## Mucin-domain glycoproteins captured by inactive StcE from human K562 leukemia cell lysate [1-180 of 723]

This experiment uses beads carrying a catalytically dead mutant (E447D) of StcE, a bacterial mucin-cleaving protease. The mutant keeps its ability to bind densely O-glycosylated mucin domains but does not cut them. Lysate from K562 chronic myeloid leukemia cells, a line with erythroid features, was enriched on these beads, and the eluate was compared with the starting lysate.

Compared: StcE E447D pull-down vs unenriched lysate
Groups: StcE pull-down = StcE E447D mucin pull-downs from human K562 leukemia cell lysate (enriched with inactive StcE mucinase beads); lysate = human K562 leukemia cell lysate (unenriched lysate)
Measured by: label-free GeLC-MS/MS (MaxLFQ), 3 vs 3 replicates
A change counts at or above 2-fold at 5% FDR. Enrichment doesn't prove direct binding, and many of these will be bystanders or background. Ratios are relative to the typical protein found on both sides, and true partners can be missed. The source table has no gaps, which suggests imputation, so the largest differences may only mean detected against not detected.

Of 3472 proteins compared, 723 were enriched.

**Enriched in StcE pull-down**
gene	accession	description	factor	q
TMEM123	Q8N131	Porimin	42000-fold	0.0002
LDLR	P01130	Low-density lipoprotein receptor	6700-fold	4e-05
MUC1	P15941	Mucin-1	5500-fold	1e-05
DAG1	Q14118	Dystroglycan 1	4600-fold	1e-05
AGRN	O00468	Agrin	3700-fold	1e-05
LRP8	Q14114	Low-density lipoprotein receptor-related protein 8	3700-fold	1e-05
GYPA	P02724	Glycophorin-A	3700-fold	1e-05
PTPRA	P18433	Receptor-type tyrosine-protein phosphatase alpha	3000-fold	2e-05
SPN	P16150	Leukosialin	3000-fold	1e-05
GYPC	P04921	Glycophorin-C	2900-fold	3e-05
ADAMTSL4	Q6UY14	ADAMTS-like protein 4	2100-fold	0.0002
CD55	P08174	Complement decay-accelerating factor	2100-fold	0.0002
THEM4	Q5T1C6	Acyl-coenzyme A thioesterase THEM4	1700-fold	1e-05
SDC3	O75056	Syndecan-3	1500-fold	1e-05
CD46	P15529	Membrane cofactor protein	1300-fold	1e-05
TNFRSF8	P28908	Tumor necrosis factor receptor superfamily member 8	1200-fold	1e-05
SELPLG	Q14242	P-selectin glycoprotein ligand 1	800-fold	2e-05
HSPG2	P98160	Basement membrane-specific heparan sulfate proteoglycan core protein	800-fold	0.0005
PODXL2	Q9NZ53	Podocalyxin-like protein 2	790-fold	1e-05
KCT2	Q8NC54	Keratinocyte-associated transmembrane protein 2	710-fold	0.0001
MYO1D	O94832	Unconventional myosin-Id	650-fold	1e-05
MFSD6	Q6ZSS7	Major facilitator superfamily domain-containing protein 6	620-fold	5e-05
CD14	P08571	Monocyte differentiation antigen CD14	530-fold	0.0002
TNFRSF1B	P20333	Tumor necrosis factor receptor superfamily member 1B	510-fold	2e-05
FBXW5	Q969U6	F-box/WD repeat-containing protein 5	510-fold	7e-05
PTPRC	P08575	Receptor-type tyrosine-protein phosphatase C	470-fold	3e-05
MUC15	Q8N387	Mucin-15	470-fold	3e-05
VIRMA	Q69YN4	Protein virilizer homolog	420-fold	4e-05
C2CD2L	O14523	Phospholipid transfer protein C2CD2L	310-fold	1e-05
MYL6B	P14649	Myosin light chain 6B	290-fold	3e-05
OFD1	O75665	Centriole and centriolar satellite protein OFD1	250-fold	0.0001
METTL15	A6NJ78	12S rRNA N(4)-cytidine methyltransferase METTL15	230-fold	0.0008
ADGRL1	O94910	Adhesion G protein-coupled receptor L1	230-fold	4e-05
FN1	P02751	Fibronectin	230-fold	6e-05
GSN	P06396	Gelsolin	230-fold	2e-05
GP1BA	P07359	Platelet glycoprotein Ib alpha chain	220-fold	6e-05
CD59	P13987	CD59 glycoprotein	190-fold	2e-05
GALNT5	Q7Z7M9	Polypeptide N-acetylgalactosaminyltransferase 5	160-fold	6e-05
ZMYM4	Q5VZL5	Zinc finger MYM-type protein 4	160-fold	1e-05
GHDC	Q8N2G8	GH3 domain-containing protein	130-fold	9e-05
MYL4	P12829	Myosin light chain 4	130-fold	8e-05
MYH10	P35580	Myosin-10	130-fold	3e-05
LGALS8	O00214	Galectin-8	110-fold	0.002
ACTB	P60709	Actin, cytoplasmic 1	100-fold	2e-05
ARPC2	O15144	Actin-related protein 2/3 complex subunit 2	88-fold	0.002
MYH9	P35579	Myosin-9	85-fold	6e-05
KIAA0319L	Q8IZA0	Dyslexia-associated protein KIAA0319-like protein	68-fold	0.0001
NFXL1	Q6ZNB6	NF-X1-type zinc finger protein NFXL1	67-fold	0.01
FLOT1	O75955	Flotillin-1	61-fold	6e-05
TMOD3	Q9NYL9	Tropomodulin-3	61-fold	5e-05
LRRC8D	Q7L1W4	Volume-regulated anion channel subunit LRRC8D	60-fold	0.001
FLOT2	Q14254	Flotillin-2	55-fold	0.0003
GP1BB	P13224	Platelet glycoprotein Ib beta chain	55-fold	9e-05
MANSC1	Q9H8J5	MANSC domain-containing protein 1	53-fold	0.02
ARF5	P84085	ADP-ribosylation factor 5	47-fold	0.003
MINDY4	Q4G0A6	Probable ubiquitin carboxyl-terminal hydrolase MINDY-4	44-fold	0.0002
ARPC3	O15145	Actin-related protein 2/3 complex subunit 3	42-fold	0.0005
CAPZB	P47756	F-actin-capping protein subunit beta	38-fold	9e-05
MAD2L1	Q13257	Mitotic spindle assembly checkpoint protein MAD2A	36-fold	0.0004
RBM7	Q9Y580	RNA-binding protein 7	36-fold	0.0002
EIPR1	Q53HC9	EARP and GARP complex-interacting protein 1	34-fold	0.001
TPM1	P09493	Tropomyosin alpha-1 chain	33-fold	0.001
RRAS2	P62070	Ras-related protein R-Ras2	33-fold	0.0002
CLPP	Q16740	ATP-dependent Clp protease proteolytic subunit, mitochondrial	33-fold	0.0002
ARPC4	P59998	Actin-related protein 2/3 complex subunit 4	33-fold	8e-05
TPM4	P67936	Tropomyosin alpha-4 chain	31-fold	0.0003
DPM1	O60762	Dolichol-phosphate mannosyltransferase subunit 1	31-fold	0.0003
TRMT5	Q32P41	tRNA (guanine(37)-N(1))-methyltransferase	31-fold	0.02
ACTR2	P61160	Actin-related protein 2	30-fold	0.0003
NDUFS3	O75489	NADH dehydrogenase [ubiquinone] iron-sulfur protein 3, mitochondrial	30-fold	0.0004
MCAM	P43121	Cell surface glycoprotein MUC18	29-fold	0.01
CAPZA2	P47755	F-actin-capping protein subunit alpha-2	29-fold	0.0001
BAG2	O95816	BAG family molecular chaperone regulator 2	28-fold	0.0002
KPNA4	O00629	Importin subunit alpha-3	27-fold	0.005
RPP30	P78346	Ribonuclease P protein subunit p30	27-fold	0.002
ACTR3	P61158	Actin-related protein 3	27-fold	0.0004
CLPB	Q9H078	Mitochondrial disaggregase	26-fold	0.001
TMEM161A	Q9NX61	Transmembrane protein 161A	26-fold	0.004
CAPZA1	P52907	F-actin-capping protein subunit alpha-1	24-fold	8e-05
CPD	O75976	Carboxypeptidase D	24-fold	0.0002
MRPS2	Q9Y399	Small ribosomal subunit protein uS2m	24-fold	0.0003
RFC5	P40937	Replication factor C subunit 5	24-fold	0.0004
RPL19	P84098	Large ribosomal subunit protein eL19	24-fold	0.0004
REPIN1	Q9BWE0	DNA-binding protein REPIN1	23-fold	0.0003
RBM14	Q96PK6	RNA-binding protein 14	23-fold	0.0002
RPP38	P78345	Ribonuclease P protein subunit p38	22-fold	0.002
PYCR3	Q53H96	Pyrroline-5-carboxylate reductase 3	22-fold	0.002
MT-CO2	P00403	Cytochrome c oxidase subunit 2	22-fold	0.002
RPL18	Q07020	Large ribosomal subunit protein eL18	22-fold	0.0002
PCMT1	P22061	Protein-L-isoaspartate(D-aspartate) O-methyltransferase	22-fold	0.0002
NOSTRIN	Q8IVI9	Nostrin	22-fold	0.0003
YTHDF1	Q9BYJ9	YTH domain-containing family protein 1	21-fold	0.006
CHD3	Q12873	Chromodomain-helicase-DNA-binding protein 3	21-fold	0.002
NIPSNAP2	O75323	Protein NipSnap homolog 2	20-fold	0.002
TRA2B	P62995	Transformer-2 protein homolog beta	20-fold	0.0003
MRPL24	Q96A35	Large ribosomal subunit protein uL24m	20-fold	0.0009
UTP4	Q969X6	U3 small nucleolar RNA-associated protein 4 homolog	19-fold	0.005
TRA2A	Q13595	Transformer-2 protein homolog alpha	19-fold	0.0003
QNG1	Q5T6V5	Queuosine 5'-phosphate N-glycosylase/hydrolase	19-fold	0.0005
SSR3	Q9UNL2	Translocon-associated protein subunit gamma	19-fold	0.0007
RPL13A	P40429	Large ribosomal subunit protein uL13	19-fold	0.0001
RAB5A	P20339	Ras-related protein Rab-5A	19-fold	0.0004
DCAF13	Q9NV06	DDB1- and CUL4-associated factor 13	18-fold	0.0003
PHB2	Q99623	Prohibitin-2	18-fold	0.0003
GRB2	P62993	Growth factor receptor-bound protein 2	18-fold	0.0006
CHEK1	O14757	Serine/threonine-protein kinase Chk1	18-fold	0.0005
KRT18	P05783	Keratin, type I cytoskeletal 18	18-fold	0.0003
RAB6A	P20340	Ras-related protein Rab-6A	17-fold	0.0006
RAB8B	Q92930	Ras-related protein Rab-8B	17-fold	0.002
ANAPC10	Q9UM13	Anaphase-promoting complex subunit 10	16-fold	0.0006
STOM	P27105	Stomatin	16-fold	0.0009
DDOST	P39656	Dolichyl-diphosphooligosaccharide--protein glycosyltransferase 48 kDa subunit	16-fold	0.002
RAB5C	P51148	Ras-related protein Rab-5C	16-fold	0.0003
SFXN4	Q6P4A7	Sideroflexin-4	16-fold	0.001
ACY1	Q03154	Aminoacylase-1	16-fold	0.0007
EMD	P50402	Emerin	16-fold	0.0002
PIK3R1	P27986	Phosphatidylinositol 3-kinase regulatory subunit alpha	16-fold	0.001
HIC2	Q96JB3	Hypermethylated in cancer 2 protein	16-fold	0.002
CCDC127	Q96BQ5	Coiled-coil domain-containing protein 127	16-fold	0.03
CTU1	Q7Z7A3	Cytoplasmic tRNA 2-thiolation protein 1	15-fold	0.0006
RBMX	P38159	RNA-binding motif protein, X chromosome	15-fold	0.0002
POLR3C	Q9BUI4	DNA-directed RNA polymerase III subunit RPC3	15-fold	0.0005
RAB27A	P51159	Ras-related protein Rab-27A	15-fold	0.001
FAF2	Q96CS3	FAS-associated factor 2	15-fold	0.0002
DBN1	Q16643	Drebrin	15-fold	0.0005
PURB	Q96QR8	Transcriptional regulator protein Pur-beta	14-fold	0.004
NUP85	Q9BW27	Nuclear pore complex protein Nup85	14-fold	0.0008
RPL9	P32969	Large ribosomal subunit protein uL6	14-fold	0.0002
DHFR	P00374	Dihydrofolate reductase	14-fold	0.0006
ZNF740	Q8NDX6	Zinc finger protein 740	14-fold	0.01
KDM2A	Q9Y2K7	Lysine-specific demethylase 2A	14-fold	0.002
ATP5F1A	P25705	ATP synthase F(1) complex subunit alpha, mitochondrial	14-fold	0.0005
RAB14	P61106	Ras-related protein Rab-14	13-fold	0.0004
DDX5	P17844	Probable ATP-dependent RNA helicase DDX5	13-fold	0.0002
TMEM38B	Q9NVV0	Trimeric intracellular cation channel type B	13-fold	0.0002
ARPC1B	O15143	Actin-related protein 2/3 complex subunit 1B	13-fold	0.0007
MICU1	Q9BPX6	Calcium uptake protein 1, mitochondrial	13-fold	0.001
EIF3M	Q7L2H7	Eukaryotic translation initiation factor 3 subunit M	13-fold	0.0009
PYGB	P11216	Glycogen phosphorylase, brain form	13-fold	0.003
HNRNPA0	Q13151	Heterogeneous nuclear ribonucleoprotein A0	13-fold	0.0004
DENND4B	O75064	DENN domain-containing protein 4B	13-fold	0.003
SEC22B	O75396	Vesicle-trafficking protein SEC22b	13-fold	0.0005
RACK1	P63244	Small ribosomal subunit protein RACK1	13-fold	0.0005
SRPRB	Q9Y5M8	Signal recognition particle receptor subunit beta	13-fold	0.0003
PPP2R2A	P63151	Serine/threonine-protein phosphatase 2A 55 kDa regulatory subunit B alpha isoform	12-fold	0.003
PCCB	P05166	Propionyl-CoA carboxylase beta chain, mitochondrial	12-fold	0.0005
CUL2	Q13617	Cullin-2	12-fold	0.004
USP42	Q9H9J4	Ubiquitin carboxyl-terminal hydrolase 42	12-fold	0.0005
SRSF10	O75494	Serine/arginine-rich splicing factor 10	12-fold	0.0006
ATAD3A	Q9NVI7	ATPase family AAA domain-containing protein 3A	12-fold	0.0003
NXF1	Q9UBU9	Nuclear RNA export factor 1	12-fold	0.001
LCP2	Q13094	Lymphocyte cytosolic protein 2	12-fold	0.001
TPM3	P06753	Tropomyosin alpha-3 chain	12-fold	0.001
EFHD2	Q96C19	EF-hand domain-containing protein D2	12-fold	0.0005
SCD	O00767	Stearoyl-CoA desaturase	12-fold	0.0009
ZNF512	Q96ME7	Zinc finger protein 512	12-fold	0.003
PHB1	P35232	Prohibitin 1	12-fold	0.0002
DDX3X/DDX3Y	O00571	ATP-dependent RNA helicase DDX3X	12-fold	0.0002
PMM2	O15305	Phosphomannomutase 2	11-fold	0.01
DHX16	O60231	Pre-mRNA-splicing factor ATP-dependent RNA helicase DHX16	11-fold	0.001
VPS26A	O75436	Vacuolar protein sorting-associated protein 26A	11-fold	0.002
SDF4	Q9BRK5	45 kDa calcium-binding protein	11-fold	0.002
AP5Z1	O43299	AP-5 complex subunit zeta-1	11-fold	0.002
MRPS27	Q92552	Small ribosomal subunit protein mS27	11-fold	0.002
DHCR7	Q9UBM7	7-dehydrocholesterol reductase	11-fold	0.002
TIMM50	Q3ZCQ8	Mitochondrial import inner membrane translocase subunit TIM50	11-fold	0.001
PRRC2C	Q9Y520	Protein PRRC2C	11-fold	0.0003
NKIRAS2	Q9NYR9	NF-kappa-B inhibitor-interacting Ras-like protein 2	11-fold	0.0006
TMEM126B	Q8IUX1	Complex I assembly factor TMEM126B, mitochondrial	11-fold	0.0008
RPL32	P62910	Large ribosomal subunit protein eL32	11-fold	0.002
ARIH2	O95376	E3 ubiquitin-protein ligase ARIH2	11-fold	0.002
NFKB1	P19838	Nuclear factor NF-kappa-B p105 subunit	11-fold	0.0005
ACTC1/ACTG2/ACTA1/…	P68032	Actin, alpha cardiac muscle 1	11-fold	0.002
TTI2	Q6NXR4	TELO2-interacting protein 2	10-fold	0.002
RAB21	Q9UL25	Ras-related protein Rab-21	10-fold	0.002
ZNF326	Q5BKZ1	DBIRD complex subunit ZNF326	10-fold	0.0006
NONO	Q15233	Non-POU domain-containing octamer-binding protein	10-fold	0.001
TTC1	Q99614	Tetratricopeptide repeat protein 1	10-fold	0.002
PPP1CB	P62140	Serine/threonine-protein phosphatase PP1-beta catalytic subunit	10-fold	0.001
SCAMP3	O14828	Secretory carrier-associated membrane protein 3	10-fold	0.0009

The eluate includes heavily O-glycosylated surface proteins typical of blood cells: glycophorins A and C, leukosialin (CD43), P-selectin glycoprotein ligand 1 and CD45. MUC1 and CD55 are also enriched. Very large fold values mark proteins detected only after enrichment.